# TLR4 ligand versus untreated IFNAR-knockout mouse bone marrow-derived macrophages: lipidome

Bone marrow-derived macrophages from C57BL/6J mice lacking the type I interferon receptor were stimulated with a TLR4 ligand for 48 h or left untreated. TLR4 recognises bacterial lipopolysaccharide and activates both MyD88- and TRIF-dependent inflammatory signalling. The type I interferon that TLR4 normally induces cannot act back on these cells. Lipids were quantified by direct-infusion shotgun lipidomics.

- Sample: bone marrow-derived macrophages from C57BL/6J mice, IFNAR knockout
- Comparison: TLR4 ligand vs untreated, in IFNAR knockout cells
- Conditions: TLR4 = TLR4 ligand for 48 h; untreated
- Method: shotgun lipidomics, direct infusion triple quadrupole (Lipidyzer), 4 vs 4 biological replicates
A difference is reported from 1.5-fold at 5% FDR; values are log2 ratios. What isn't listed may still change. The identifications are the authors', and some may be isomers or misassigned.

Of 556 compounds tested, 278 were higher and 62 lower in “TLR4” than in “untreated”.

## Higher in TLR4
- TG 14:0_33:1 [+3.8, 4/4 agree]
- TG 14:0_35:2 [+3.6, 4/4 agree]
- TG 16:0_31:1 [+3.4, 4/4 agree]
- TG 14:0_32:1 [+3.4, 4/4 agree]
- TG 18:1_31:1 [+3.3, 4/4 agree]
- TG 18:1_31:0 [+3.1, 4/4 agree]
- TG 14:0_35:1 [+3.1, 4/4 agree]
- TG 18:1_30:1 [+3.0, 4/4 agree]
- TG 16:0_31:0 [+3.0, 4/4 agree]
- TG 14:0_34:1 [+3.0, 4/4 agree]
- TG 14:0_33:0 [+2.9, 4/4 agree]
- TG 18:1_30:0 [+2.9, 4/4 agree]
- TG 16:0_33:1 [+2.9, 4/4 agree]
- TG 14:0_32:0 [+2.8, 4/4 agree]
- TG 15:0_34:1 [+2.8, 4/4 agree]
- TG 14:0_34:2 [+2.8, 4/4 agree]
- TG 16:0_33:2 [+2.7, 4/4 agree]
- TG 14:0_36:2 [+2.7, 4/4 agree]
- TG 16:0_30:1 [+2.7, 4/4 agree]
- TG 16:0_32:1 [+2.7, 4/4 agree]
- TG 18:1_33:1 [+2.6, 4/4 agree]
- TG 15:0_36:2 [+2.6, 4/4 agree]
- TG 16:0_30:0 [+2.6, 4/4 agree]
- TG 20:1_30:0 [+2.6, 4/4 agree]
- PE 16:0/16:1 [+2.6, 4/4 agree]
- TG 15:0_32:0 [+2.6, 4/4 agree]
- TG 16:1_30:0 [+2.6, 4/4 agree]
- TG 16:0_29:0 [+2.6, 4/4 agree]
- TG 18:1_32:1 [+2.6, 4/4 agree]
- PE 18:0/14:1 [+2.5, 4/4 agree]
- TG 16:1_31:0 [+2.5, 4/4 agree]
- TG 18:0_31:0 [+2.5, 4/4 agree]
- TG 16:1_33:1 [+2.5, 4/4 agree]
- DG 14:0_16:0 [+2.4, 4/4 agree]
- TG 16:1_32:1 [+2.4, 4/4 agree]
- TG 20:1_32:1 [+2.4, 4/4 agree]
- TG 15:0_34:0 [+2.4, 4/4 agree]
- HexCer 18:1;O2/16:0 [+2.3, 4/4 agree]
- PE 14:0/16:1 [+2.3, 4/4 agree]
- TG 14:0_36:1 [+2.3, 4/4 agree]
- TG 18:1_33:0 [+2.3, 4/4 agree]
- TG 18:0_33:1 [+2.3, 4/4 agree]
- TG 16:1_35:2 [+2.3, 4/4 agree]
- TG 15:0_36:1 [+2.3, 4/4 agree]
- PE 14:0/18:1 [+2.2, 4/4 agree]
- PC 18:1/14:1 [+2.2, 4/4 agree]
- TG 14:0_34:0 [+2.2, 4/4 agree]
- TG 16:0_32:2 [+2.2, 4/4 agree]
- TG 16:0_33:0 [+2.2, 4/4 agree]
- PC 16:0/14:1 [+2.2, 4/4 agree]
- TG 16:1_32:0 [+2.2, 4/4 agree]
- TG 16:0_34:2 [+2.1, 4/4 agree]
- TG 14:0_38:2 [+2.1, 4/4 agree]
- TG 17:0_32:1 [+2.1, 4/4 agree]
- TG 16:0_35:2 [+2.1, 4/4 agree]
- PE 18:0/16:1 [+2.1, 4/4 agree]
- TG 18:0_30:0 [+2.1, 4/4 agree]
- TG 16:1_34:1 [+2.0, 4/4 agree]
- DG 14:0_18:1 [+2.0, 4/4 agree]
- TG 16:0_34:1 [+2.0, 4/4 agree]
- TG 18:1_32:0 [+2.0, 4/4 agree]
- TG 18:1_32:2 [+2.0, 4/4 agree]
- PC 14:0/14:0 [+2.0, 4/4 agree]
- PE O-16:0/16:1 [+2.0, 4/4 agree]
- TG 20:1_32:0 [+2.0, 4/4 agree]
- TG 16:0_35:1 [+1.9, 4/4 agree]
- TG 16:1_34:2 [+1.9, 4/4 agree]
- PE P-16:0/16:1 [+1.9, 4/4 agree]
- PE 16:0/18:2 [+1.9, 4/4 agree]
- PE 17:0/16:1 [+1.9, 4/4 agree]
- TG 18:1_34:2 [+1.9, 4/4 agree]
- TG 18:1_34:1 [+1.9, 4/4 agree]
- PE P-14:0/18:1 [+1.9, 4/4 agree]
- TG 16:0_32:0 [+1.9, 4/4 agree]
- TG 16:1_36:2 [+1.9, 4/4 agree]
- TG 16:1_33:0 [+1.9, 4/4 agree]
- PE 18:1/16:1 [+1.8, 4/4 agree]
- TG 20:1_34:2 [+1.8, 4/4 agree]
- TG 20:1_34:1 [+1.8, 4/4 agree]
- TG 16:0_36:2 [+1.8, 4/4 agree]
- TG 18:0_32:1 [+1.8, 4/4 agree]
- DG 16:0_16:0 [+1.8, 4/4 agree]
- PE 18:1/18:3 [+1.8, 2/2 agree]
- HexCer with a 22:1 acyl chain [+1.8, 4/4 agree]
- TG 16:1_35:1 [+1.7, 4/4 agree]
- PE 18:1/18:2 [+1.7, 4/4 agree]
- PC 14:0/18:1 [+1.6, 4/4 agree]
- TG 17:0_34:1 [+1.6, 4/4 agree]
- TG 18:1_35:1 [+1.6, 4/4 agree]
- PE P-18:1/16:1 [+1.6, 4/4 agree]
- DG 16:0_16:1 [+1.6, 4/4 agree]
- PE P-16:1/18:1 [+1.6, 4/4 agree]
- PE 16:0/18:1 [+1.6, 4/4 agree]
- TG 16:0_38:2 [+1.6, 4/4 agree]
- PE O-18:0/16:1 [+1.6, 4/4 agree]
- TG 17:0_32:0 [+1.6, 4/4 agree]
- TG 17:0_36:2 [+1.6, 4/4 agree]
- DG 16:1_18:1 [+1.6, 4/4 agree]
- TG 16:0_40:2 [+1.6, 4/4 agree]
- TG 18:1_36:2 [+1.5, 4/4 agree]
- HexCer with a 24:1 acyl chain [+1.5, 4/4 agree]
- PC 14:0/16:1 [+1.5, 4/4 agree]
- TG 16:0_37:2 [+1.5, 4/4 agree]
- TG 18:0_33:0 [+1.5, 4/4 agree]
- PE 18:1/14:1 [+1.5, 4/4 agree]
- PE 16:0/14:0 [+1.5, 4/4 agree]
- PE 15:0/18:1 [+1.5, 4/4 agree]
- TG 14:0_36:0 [+1.5, 4/4 agree]
- PC 17:0/16:1 [+1.5, 4/4 agree]
- TG 18:1_35:0 [+1.5, 4/4 agree]
- DG 16:0_18:1 [+1.5, 4/4 agree]
- PE 18:1/18:1 [+1.5, 4/4 agree]
- TG 16:1_38:2 [+1.5, 4/4 agree]
- DG 16:1_18:0 [+1.4, 4/4 agree]
- TG 16:0_35:0 [+1.4, 4/4 agree]
- TG 20:0_34:1 [+1.4, 4/4 agree]
- TG 18:2_32:1 [+1.4, 4/4 agree]
- TG 16:0_38:1 [+1.4, 4/4 agree]
- HexCer 18:1;O2/18:0 [+1.4, 4/4 agree]
- TG 16:1_34:0 [+1.4, 4/4 agree]
- PE 16:0/20:4 [+1.4, 4/4 agree]
- TG 18:1_37:1 [+1.4, 4/4 agree]
- TG 16:1_36:7 [+1.4, 4/4 agree]
- TG 16:0_37:1 [+1.4, 4/4 agree]
- PE P-18:1/18:2 [+1.4, 4/4 agree]
- DG 16:1_16:1 [+1.4, 4/4 agree]
- TG 20:0_32:0 [+1.4, 4/4 agree]
- TG 16:0_36:7 [+1.4, 4/4 agree]
- PE 18:0/16:0 [+1.3, 4/4 agree]
- PE O-16:0/18:1 [+1.3, 4/4 agree]
- TG 16:1_36:1 [+1.3, 4/4 agree]
- PC 15:0/16:1 [+1.3, 4/4 agree]
- TG 17:0_36:1 [+1.3, 4/4 agree]
- TG 20:1_36:2 [+1.3, 4/4 agree]
- TG 16:0_36:1 [+1.3, 4/4 agree]
- PE O-16:0/18:0 [+1.3, 4/4 agree]
- PE P-16:0/18:1 [+1.3, 4/4 agree]
- PE 17:0/18:1 [+1.3, 4/4 agree]
- PC 18:0/16:1 [+1.3, 4/4 agree]
- PE 18:0/18:2 [+1.3, 4/4 agree]
- PE P-18:1/18:1 [+1.3, 4/4 agree]
- HexCer with a 26:0 acyl chain [+1.3, 4/4 agree]
- TG 17:0_34:0 [+1.3, 4/4 agree]
- PE 18:2/16:1 [+1.3, 4/4 agree]
- PE 16:0/20:1 [+1.3, 4/4 agree]
- TG 18:1_38:2 [+1.3, 4/4 agree]
- PE 14:0/20:4 [+1.3, 4/4 agree]
- TG 18:1_34:0 [+1.3, 4/4 agree]
- TG 18:0_34:2 [+1.2, 4/4 agree]
- PC 18:1/16:1 [+1.2, 4/4 agree]
- TG 18:1_37:0 [+1.2, 4/4 agree]
- PE P-16:0/18:0 [+1.2, 4/4 agree]
- TG 18:0_35:1 [+1.2, 4/4 agree]
- TG 16:0_34:0 [+1.2, 4/4 agree]
- TG 18:1_40:2 [+1.2, 4/4 agree]
- PE P-18:0/16:1 [+1.2, 4/4 agree]
- PE 16:0/22:4 [+1.2, 4/4 agree]
- PE P-16:0/18:2 [+1.2, 4/4 agree]
- PE 18:0/14:0 [+1.2, 4/4 agree]
- TG 16:0_40:8 [+1.2, 4/4 agree]
- DG 18:0_18:1 [+1.2, 4/4 agree]
- PE 16:0/16:0 [+1.2, 4/4 agree]
- DG 18:1_20:1 [+1.2, 4/4 agree]
- TG 18:1_37:2 [+1.2, 4/4 agree]
- TG 17:0_34:2 [+1.2, 4/4 agree]
- TG 16:0_40:1 [+1.2, 4/4 agree]
- TG 16:0_39:1 [+1.2, 4/4 agree]
- PE 18:0/17:0 [+1.2, 4/4 agree]
- DG 18:1_22:4 [+1.2, 4/4 agree]
- TG 18:0_32:0 [+1.1, 4/4 agree]
- HexCer with a 24:0 acyl chain [+1.1, 4/4 agree]
- TG 17:0_30:0 [+1.1, 4/4 agree]
- HexCer with a 22:0 acyl chain [+1.1, 4/4 agree]
- PE O-16:0/16:0 [+1.1, 4/4 agree]
- PE 18:0/18:3 [+1.1, 2/2 agree]
- TG 18:0_34:1 [+1.1, 4/4 agree]
- PE O-16:0/18:2 [+1.1, 4/4 agree]
- TG 20:1_34:0 [+1.1, 4/4 agree]
- DG 18:1_18:1 [+1.1, 4/4 agree]
- TG 18:2_32:0 [+1.1, 4/4 agree]
- PE P-18:0/18:0 [+1.1, 4/4 agree]
- PE 18:1/20:1 [+1.1, 4/4 agree]
- PE 16:0/20:3 [+1.1, 3/3 agree]
- TG 18:1_36:1 [+1.1, 4/4 agree]
- Cer 18:1;O2/14:0 [+1.1, 4/4 agree]
- TG 12:0_36:2 [+1.1, 4/4 agree]
- HexCer 18:1;O2/20:0 [+1.1, 4/4 agree]
- PC 16:0/16:1 [+1.1, 4/4 agree]
- PC 15:0/18:1 [+1.1, 4/4 agree]
- HexCer with a 26:1 acyl chain [+1.0, 4/4 agree]
- PC 12:0/18:1 [+1.0, 4/4 agree]
- PC 16:0/18:1 [+1.0, 4/4 agree]
- TG 16:0_34:3 [+1.0, 4/4 agree]
- TG 16:0_37:0 [+1.0, 4/4 agree]
- TG 16:0_38:0 [+1.0, 4/4 agree]
- PC 16:0/12:0 [+1.0, 4/4 agree]
- PE 16:0/20:2 [+1.0, 4/4 agree]
- TG 18:2_34:1 [+1.0, 4/4 agree]
- PE 18:0/18:1 [+1.0, 4/4 agree]
- PE P-18:1/18:0 [+1.0, 4/4 agree]
- TG 20:2_32:1 [+1.0, 4/4 agree]
- TG 20:1_36:1 [+1.0, 4/4 agree]
- TG 20:0_36:2 [+1.0, 4/4 agree]
- FA 20:4 [+1.0, 4/4 agree]
- PC 18:0/20:1 [+1.0, 4/4 agree]
- PC 18:1/20:1 [+1.0, 4/4 agree]
- PE 18:0/15:0 [+1.0, 4/4 agree]
- DG 16:0_18:0 [+1.0, 4/4 agree]
- LPE 16:1 [+1.0, 4/4 agree]
- PE 18:1/20:4 [+1.0, 4/4 agree]
- PC 16:0/20:1 [+0.9, 4/4 agree]
- PC 16:0/14:0 [+0.9, 4/4 agree]
- PC 14:0/20:1 [+0.9, 4/4 agree]
- LPE 16:0 [+0.9, 4/4 agree]
- PE O-18:0/18:1 [+0.9, 4/4 agree]
- PC 17:0/18:1 [+0.9, 4/4 agree]
- PC 20:0/16:1 [+0.9, 4/4 agree]
- PC 14:0/18:2 [+0.9, 4/4 agree]
- TG 16:0_36:0 [+0.9, 4/4 agree]
- PE P-18:1/20:1 [+0.9, 4/4 agree]
- PE 18:2/20:1 [+0.9, 4/4 agree]
- LPE 18:2 [+0.9, 4/4 agree]
- PE O-18:0/18:2 [+0.9, 4/4 agree]
- PE 17:0/20:4 [+0.9, 4/4 agree]
- TG 18:2_34:2 [+0.9, 3/3 agree]
- PC 18:0/12:0 [+0.9, 4/4 agree]
- PE O-18:0/18:0 [+0.8, 4/4 agree]
- Cer 18:0;O2/16:0 [+0.8, 4/4 agree]
- TG 16:0_36:3 [+0.8, 4/4 agree]
- PE 17:0/22:6 [+0.8, 3/3 agree]
- PC 20:0/18:1 [+0.8, 4/4 agree]
- TG 18:2_36:2 [+0.8, 4/4 agree]
- PE P-16:0/20:1 [+0.8, 4/4 agree]
- TG 18:1_40:1 [+0.8, 4/4 agree]
- PE P-18:0/18:1 [+0.8, 4/4 agree]
- TG 20:2_32:0 [+0.8, 4/4 agree]
- LPE 18:1 [+0.8, 4/4 agree]
- PC 18:0/18:1 [+0.8, 4/4 agree]
- TG 18:1_34:3 [+0.8, 3/3 agree]
- PC 18:0/14:0 [+0.8, 4/4 agree]
- TG 14:1_36:1 [+0.8, 3/3 agree]
- TG 22:6_32:1 [+0.8, 4/4 agree]
- TG 12:0_26:0 [+0.8, 2/2 agree]
- TG 18:0_36:2 [+0.7, 4/4 agree]
- Cer 18:1;O2/16:0 [+0.7, 4/4 agree]
- PC 18:1/18:1 [+0.7, 4/4 agree]
- PE 18:2/18:2 [+0.7, 4/4 agree]
- TG 16:1_36:0 [+0.7, 4/4 agree]
- PE 16:0/22:1 [+0.7, 3/3 agree]
- PC 16:0/18:2 [+0.7, 4/4 agree]
- Cer 18:0;O2/22:0 [+0.7, 4/4 agree]
- TG 18:1_38:7 [+0.7, 4/4 agree]
- PE P-18:0/18:2 [+0.7, 4/4 agree]
- PE 16:0/22:6 [+0.7, 3/3 agree]
- DG 16:0_18:2 [+0.6, 4/4 agree]
- TG 18:1_36:0 [+0.6, 4/4 agree]
- PE P-18:1/18:3 [+0.6, 2/2 agree]
- TG 18:1_38:0 [+0.6, 4/4 agree]
- PE O-16:0/20:1 [+0.6, 4/4 agree]
- PE 18:1/20:3 [+0.6, 3/3 agree]
- TG 22:5_32:1 [+0.6, 2/2 agree]
- FA 22:5 [+0.6, 4/4 agree]
- FA 20:5 [+0.6, 4/4 agree]

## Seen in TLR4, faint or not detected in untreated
- PC 18:0/14:1 [4/4 replicates]
- DG 14:0_16:1 [4/4 replicates]
- PE 18:2/14:1 [4/4 replicates]
- PE 16:0/14:1 [4/4 replicates]
- DG 15:0_18:1 [4/4 replicates]
- TG 14:0_30:0 [4/4 replicates]
- TG 15:0_32:1 [4/4 replicates]
- TG 18:1_28:0 [4/4 replicates]
- TG 18:1_34:6 [4/4 replicates]
- TG 16:0_28:0 [4/4 replicates]
- TG 16:1_31:1 [4/4 replicates]
- TG 18:2_33:1 [4/4 replicates]
- TG 18:1_40:8 [4/4 replicates]
- TG 20:0_32:1 [4/4 replicates]
- TG 15:0_30:0 [4/4 replicates]

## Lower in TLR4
- CE 20:3 [-3.5, 4/4 agree]
- CE 20:1 [-3.3, 4/4 agree]
- CE 18:0 [-2.1, 4/4 agree]
- CE 18:1 [-2.0, 4/4 agree]
- TG 22:4_36:2 [-1.7, 4/4 agree]
- CE 22:6 [-1.4, 4/4 agree]
- TG 20:3_36:1 [-1.3, 4/4 agree]
- TG 20:4_36:0 [-1.3, 4/4 agree]
- CE 20:5 [-1.3, 4/4 agree]
- TG 18:0_38:3 [-1.2, 4/4 agree]
- TG 18:0_38:4 [-1.1, 4/4 agree]
- TG 20:3_34:0 [-1.1, 4/4 agree]
- PC 18:0/20:4 [-1.0, 4/4 agree]
- PC 18:0/20:3 [-1.0, 4/4 agree]
- TG 18:1_40:4 [-1.0, 4/4 agree]
- PC 18:2/20:4 [-1.0, 4/4 agree]
- CE 17:0 [-1.0, 4/4 agree]
- LPC 18:0 [-1.0, 4/4 agree]
- TG 18:0_40:6 [-1.0, 4/4 agree]
- CE 16:0 [-0.9, 4/4 agree]
- TG 22:5_34:0 [-0.9, 4/4 agree]
- CE 14:0 [-0.9, 4/4 agree]
- TG 22:5_36:1 [-0.9, 4/4 agree]
- PE P-18:0/20:4 [-0.9, 4/4 agree]
- PE O-18:0/22:4 [-0.8, 4/4 agree]
- CE 20:4 [-0.8, 4/4 agree]
- TG 18:0_38:5 [-0.8, 4/4 agree]
- PE P-18:0/22:2 [-0.8, 4/4 agree]
- DG 20:0_20:0 [-0.7, 3/3 agree]
- PE P-18:0/22:6 [-0.7, 3/3 agree]
- PE P-18:0/20:3 [-0.7, 3/3 agree]
- PC 18:1/20:3 [-0.7, 4/4 agree]
- TG 22:6_36:1 [-0.7, 4/4 agree]
- TG 18:1_40:5 [-0.7, 4/4 agree]
- TG 20:3_36:2 [-0.7, 4/4 agree]
- TG 20:4_34:0 [-0.7, 4/4 agree]
- CE 18:2 [-0.7, 4/4 agree]
- CE 16:1 [-0.7, 4/4 agree]
- LPC 16:0 [-0.7, 4/4 agree]
- PC 18:0/20:0 [-0.6, 2/2 agree]
- PC 18:1/20:4 [-0.6, 4/4 agree]
- TG 22:4_34:0 [-0.6, 3/3 agree]
- TG 20:4_36:1 [-0.6, 4/4 agree]
- PE P-18:0/22:4 [-0.6, 4/4 agree]

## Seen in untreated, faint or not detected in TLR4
- PC 18:2/20:3 [4/4 replicates]
- CE 20:2 [4/4 replicates]
- CE 22:4 [4/4 replicates]
- CE 24:1 [4/4 replicates]
- PE O-18:0/20:5 [4/4 replicates]
- LPC 20:4 [4/4 replicates]
- LPC 20:3 [4/4 replicates]
- CE 22:1 [4/4 replicates]
- CE 20:0 [4/4 replicates]
- PE O-18:0/22:1 [4/4 replicates]
- CE 24:0 [4/4 replicates]
- CE 22:2 [4/4 replicates]
- CE 22:0 [4/4 replicates]
- TG 20:5_36:2 [4/4 replicates]
- LPE 15:0 [4/4 replicates]
- Cer 18:1;O2/18:1 [4/4 replicates]
- TG 20:4_38:2 [4/4 replicates]
- TG 18:2_38:2 [4/4 replicates]

Triacylglycerols with saturated and monounsaturated chains (14:0, 16:0, 18:1) rise up to about 14-fold. Cholesteryl esters fall broadly, and many cholesteryl ester species were not detected after stimulation. Arachidonate-containing phosphatidylcholines, several plasmalogen phosphatidylethanolamines and lysophosphatidylcholines also decrease.